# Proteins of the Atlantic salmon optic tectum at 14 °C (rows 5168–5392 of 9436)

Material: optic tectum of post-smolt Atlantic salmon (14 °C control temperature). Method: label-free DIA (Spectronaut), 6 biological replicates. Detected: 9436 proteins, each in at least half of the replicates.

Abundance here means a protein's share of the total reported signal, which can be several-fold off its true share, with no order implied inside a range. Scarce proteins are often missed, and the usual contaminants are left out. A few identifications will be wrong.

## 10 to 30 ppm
ABCF2, ATP-binding cassette sub-family F member 2
acad8, Isobutyryl-CoA dehydrogenase, mitochondrial
adam10, Disintegrin and metalloproteinase domain-containing protein 10
AFP4, Type-4 ice-structuring protein LS-12
ANR29, Ankyrin repeat domain-containing protein 29
ARCH, Protein archease
ARL2, ADP-ribosylation factor-like protein 2
c1qtnf4, Complement C1q tumor necrosis factor-related protein 4 isoform X1
c5, Complement C5
calua, Calumenin-A
ccdc28a, Coiled-coil domain-containing protein 28A
ccdc88a, Girdin
cep170, Centrosomal protein of 170 kDa isoform X1
CETN1, Centrin-1
cfhr5, complement factor H-related protein 5
coq4, Ubiquinone biosynthesis protein COQ4 homolog, mitochondrial
creb1, Cyclic AMP-responsive element-binding protein 1 isoform X1
CRIP1, Cysteine-rich protein 1
csde1, Cold shock domain-containing protein E1 isoform X1
CYSP2, Digestive cysteine proteinase 1
dhx30, RNA helicase
dnajc2, DnaJ homolog subfamily C member 2
dnm2, Dynamin-2
efnb2, Ephrin-B2
EHD3, EH domain-containing protein 3
epn4, Clathrin interactor 1 isoform X1
ERH, Enhancer of rudimentary homolog
fat2, Protocadherin Fat 2
ganab, Neutral alpha-glucosidase AB isoform X1
gpn1, GPN-loop GTPase
gucy1b3, guanylate cyclase
hcls1, Hematopoietic cell-specific Lyn substrate 1 isoform X1
LOC106560331, Glutamine synthetase
LOC106560508, Zinc finger protein 638-like
LOC106560687, Calcium signal-modulating cyclophilin ligand-like
LOC106562232, Mucin-2-like isoform X1
LOC106562785, non-specific serine/threonine protein kinase
LOC106562948, Torsin
LOC106563104, EH domain-binding protein 1-like
LOC106563266, BMP/retinoic acid-inducible neural-specific protein 1
LOC106563477, Adenylosuccinate synthetase
LOC106564343, protein-serine/threonine phosphatase
LOC106564386, Parvalbumin
LOC106564496, Cysteine protease
LOC106564665, Neuronal-specific septin-3-like isoform X1
LOC106564807, Inactive tyrosine-protein kinase 7-like
LOC106565064, Charged multivesicular body protein 4b
LOC106565161, Inter-alpha-trypsin inhibitor heavy chain H3-like isoform X1
LOC106565416, Synaptotagmin-6-like
LOC106566283, Cellular nucleic acid-binding protein-like
LOC106567130, Synaptotagmin-6-like isoform X1
LOC106567133, 45 kDa calcium-binding protein
LOC106567139, Ceramide-1-phosphate transfer protein-like
LOC106567533, Protein transport protein Sec24A-like
LOC106567797, Rho guanine nucleotide exchange factor 9
LOC106567941, Uncharacterized protein isoform X1
LOC106568100, Homer protein homolog 1-like isoform X1
LOC106569193, Rho GTPase-activating protein 21-like isoform X1
LOC106569889, Biogenesis of lysosome-related organelles complex 1 subunit 7
LOC106570087, CUGBP Elav-like family member 3 isoform X1
LOC106570401, non-specific protein-tyrosine kinase
LOC106570558, Stathmin
LOC106570788, Serine/threonine-protein kinase 3
LOC106570794, RNA-binding protein 47
LOC106570805, Frataxin, mitochondrial
LOC106571256, Kinase D-interacting substrate of 220 kDa-like isoform X1
LOC106571757, A-kinase anchor protein 12-like
LOC106571845, Metabotropic glutamate receptor 7-like isoform X1
LOC106572071, Potassium voltage-gated channel subfamily D member 1-like
LOC106572946, IQ motif and SEC7 domain-containing protein 2-like
LOC106572991, selenide, water dikinase
LOC106573174, F-actin monooxygenase
LOC106573453, Metabotropic glutamate receptor 3
LOC106573503, Tropomyosin alpha-1 chain-like isoform X1
LOC106574232, Lymphocyte antigen 75-like
LOC106574428, Uncharacterized protein isoform X1
LOC106574436, Oxysterol-binding protein
LOC106574726, CD48 antigen-like
LOC106575015, ADP-ribosylation factor-like protein 6
LOC106575476, Short/branched chain specific acyl-CoA dehydrogenase, mitochondrial-like
LOC106575641, Histone deacetylase
LOC106575945, Tudor domain-containing protein 3
LOC106576364, Membrane-associated guanylate kinase, WW and PDZ domain-containing protein 2-like
LOC106577229, Catechol O-methyltransferase domain-containing protein 1-like
LOC106577270, Prostaglandin reductase 1
LOC106577549, Sex hormone-binding globulin-like
LOC106577824, Prostaglandin reductase 1
LOC106578278, RNA-binding protein Luc7-like 1
LOC106578562, Syntaxin-12-like isoform X1
LOC106578675, SWI/SNF-related matrix-associated actin-dependent regulator of chromatin subfamily D member 3 isoform X1
LOC106579424, Brain-specific angiogenesis inhibitor 1-like
LOC106579628, protein disulfide-isomerase
LOC106579666, Uncharacterized protein LOC106579666
LOC106579827, Nitric oxide synthase, brain-like
LOC106579834, Phytanoyl-CoA hydroxylase-interacting protein-like
LOC106580072, Hibernation-specific plasma protein HP-55-like
LOC106580411, Phosphatidylinositol 4-phosphate 5-kinase type-1 beta-like
LOC106580495, hexokinase
LOC106580666, Endothelin-converting enzyme 2-like isoform X1
LOC106580794, Rap1 GTPase-activating protein 2-like isoform X2
LOC106580819, Beta-secretase 1
LOC106580880, B-cell CLL/lymphoma 7 protein family member B-B-like isoform X1
LOC106580921, Alpha-2-macroglobulin-like
LOC106581032, NAD(+) hydrolase SARM1
LOC106581046, Clustered mitochondria protein homolog
LOC106582138, Synaptotagmin-like protein 5 isoform X1
LOC106582273, SEC14 domain and spectrin repeat-containing protein 1 isoform X1
LOC106582521, Receptor-type tyrosine-protein phosphatase-like N
LOC106582625, Charged multivesicular body protein 4b-like
LOC106583012, Guanine nucleotide-binding protein-like 3
LOC106583189, ER membrane protein complex subunit 3
LOC106583287, Arf-GAP with GTPase, ANK repeat and PH domain-containing protein 1-like isoform X1
LOC106583677, Phospholipid transfer protein-like
LOC106583900, SH2B adapter protein 1-like
LOC106584746, Aromatase isoform X1
LOC106585016, Leucyl-cystinyl aminopeptidase-like
LOC106585136, VIP36-like protein isoform X1
LOC106586262, Dedicator of cytokinesis protein 9-like isoform X1
LOC106586346, DnaJ homolog subfamily B member 11-like
LOC106586477, Mitogen-activated protein kinase kinase kinase kinase 4-like isoform X1
LOC106587102, Protein kinase C and casein kinase II substrate protein 3-like isoform X1
LOC106587771, Leucine-rich repeat and immunoglobulin-like domain-containing nogo receptor-interacting protein 1-B
LOC106587908, ADP-ribosylation factor GTPase-activating protein 2-like
LOC106588067, RNA-binding protein NOB1
LOC106588509, Double-strand-break repair protein rad21 homolog
LOC106588592, Cleavage and polyadenylation specificity factor subunit 1-like
LOC106589397, cGMP-dependent protein kinase
LOC106589579, Tectonin beta-propeller repeat-containing protein 1-like
LOC106589699, Ras-related protein Rab-3
LOC106590380, GTP-binding protein Rheb-like isoform X1
LOC106590560, Protein disulfide-isomerase A4
LOC106590999, Oxysterol-binding protein
LOC106591813, Synaptojanin-2-binding protein-like
LOC106591976, Nuclear pore complex protein Nup50-like
LOC106592053, Venom factor-like
LOC106592264, Lysophosphatidylcholine acyltransferase 1-like
LOC106592294, TRPM8 channel-associated factor homolog
LOC106592741, Transmembrane 9 superfamily member
LOC106593274, Dynamin-2-like
LOC106594127, DnaJ homolog subfamily C member 2-like
LOC106595188, Heat shock 70 kDa protein 14-like
LOC106596168, Ras-related protein Rab-11A-like
LOC106597319, Serine/threonine-protein kinase PRP4 homolog
LOC106598901, 15 kDa selenoprotein-like
LOC106599070, Selenoprotein T
LOC106600402, Peroxiredoxin-1-like
LOC106600564, 5'-AMP-activated protein kinase subunit beta-2-like
LOC106601192, Nuclear factor 1
LOC106601280, Cdc42-interacting protein 4 homolog isoform X1
LOC106601341, Mucin-17-like isoform X1
LOC106602222, UPF0687 protein C20orf27 homolog
LOC106602437, Oocyte zinc finger protein XlCOF29-like
LOC106602508, Uncharacterized protein isoform X2
LOC106602658, Tyrosine-protein phosphatase non-receptor type 9-like
LOC106603798, Vasodilator-stimulated phosphoprotein-like isoform X1
LOC106603816, Serine/threonine-protein phosphatase
LOC106603975, Beta-glucuronidase-like
LOC106604201, Vesicular integral-membrane protein VIP36-like isoform X1
LOC106604839, guanylate cyclase
LOC106604853, Carnosine synthase 1-like isoform X1
LOC106604855, Fructose-bisphosphate aldolase
LOC106605422, Protein TBRG4-like
LOC106606306, Nuclear distribution protein nudE-like 1-B
LOC106606432, Metalloproteinase inhibitor 2-like
LOC106606719, Protein kinase C alpha type-like
LOC106607303, Transcription factor COE3-like isoform X1
LOC106607500, WAS/WASL-interacting protein family member 2-like
LOC106607890, non-specific serine/threonine protein kinase
LOC106608142, Anaphase-promoting complex subunit 1-like isoform X1
LOC106608218, RNA-binding protein 25-like
LOC106608510, Dynactin subunit 6
LOC106609306, Lipase maturation factor
LOC106609479, Sm protein F
LOC106609940, Protein FRG1-like
LOC106610019, Arfaptin-1-like isoform X1
LOC106610620, RNA transcription, translation and transport factor protein
LOC106611629, Signal recognition particle subunit SRP72
LOC106611655, Catenin delta-1-like
LOC106611755, Acidic fibroblast growth factor intracellular-binding protein-like
LOC106611766, Sorting nexin-12-like isoform X1
LOC106612446, NADPH--cytochrome P450 reductase
LOC106613770, Protein unc-13 homolog A-like
LOC106613933, Phospholipid-transporting ATPase
lum, Lumican isoform X1
mars2, Methionine--tRNA ligase, mitochondrial
MB211, Mab-21-like 1
mix23, Protein MIX23
mlf2, Myeloid leukemia factor 2 isoform X1
MOSC1, MOSC domain-containing protein 1, mitochondrial
nrf1, Nuclear respiratory factor 1 isoform X5
pan3, PAN2-PAN3 deadenylation complex subunit PAN3
PCY2, ethanolamine-phosphate cytidylyltransferase
pdzd11, PDZ domain-containing protein 11 isoform X1
PFD1, Prefoldin subunit 1
PISD, Phosphatidylserine decarboxylase proenzyme, mitochondrial
pitpnm3, Membrane-associated phosphatidylinositol transfer protein 3
pkp4, Plakophilin-4 isoform X7
plekhg1, Pleckstrin homology domain-containing family G member 1 isoform X1
PLOD3, procollagen-lysine 5-dioxygenase
polb, DNA polymerase
pp12c, Protein phosphatase 1 regulatory subunit
PPIF, Peptidyl-prolyl cis-trans isomerase
ppp1r11, E3 ubiquitin-protein ligase PPP1R11
prpf6, Pre-mRNA-processing factor 6
rars2, arginine--tRNA ligase
RIR1, Ribonucleoside-diphosphate reductase
RM24, Probable 39S ribosomal protein L24, mitochondrial
rpa2, Replication protein A 32 kDa subunit
rpl28, 60S ribosomal protein L28
RT34, 28S ribosomal protein S34, mitochondrial
rtf1, RNA polymerase-associated protein RTF1 homolog isoform X1
s10ag, Protein S100-A16-like
saal1, Protein SAAL1 isoform X1
scarb2, Lysosome membrane protein 2
slc25a16, Graves disease carrier protein
slc27a2, Very long-chain acyl-CoA synthetase
smpd2, sphingomyelin phosphodiesterase
ssl-2, Lactose-binding lectin l-2
T126A, Transmembrane protein 126A
tmed8, Protein TMED8
tmem55a, Phosphatidylinositol-4,5-bisphosphate 4-phosphatase
tsc22d1, TSC22 domain family protein 1 isoform X1
UBE2H, Ubiquitin-conjugating enzyme E2 H
ZN313, E3 ubiquitin-protein ligase RNF114
ZN706, Zinc finger protein 706